Putative exosome 3'->5 protein (CTHT_0062250) in Chaetomium thermophilum

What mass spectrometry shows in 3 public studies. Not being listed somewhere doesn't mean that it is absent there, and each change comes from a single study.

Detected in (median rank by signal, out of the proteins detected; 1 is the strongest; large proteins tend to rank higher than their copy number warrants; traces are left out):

* cultured cells | #2300 of 5000 (1 study)

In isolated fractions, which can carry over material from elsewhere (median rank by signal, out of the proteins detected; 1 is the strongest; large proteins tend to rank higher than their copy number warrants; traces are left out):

* cultured cells, high-molecular-weight SEC fractions | #780 of 3000 (1 study)

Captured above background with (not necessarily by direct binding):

* anti-FLAG pull-downs from Chaetomium thermophilum membranes; SND3-TwinStrep/CCDC47-FLAG pull-down vs wild-type control pull-down: quantified only in SND3/CCDC47 IP (n=4)
* ribosome-pellet fraction of anti-FLAG pull-downs from Chaetomium thermophilum membranes; SND3-TwinStrep/CCDC47-FLAG pull-down vs wild-type control pull-down, both in the ribosome-pellet fraction: quantified only in SND3/CCDC47 pellet (n=4)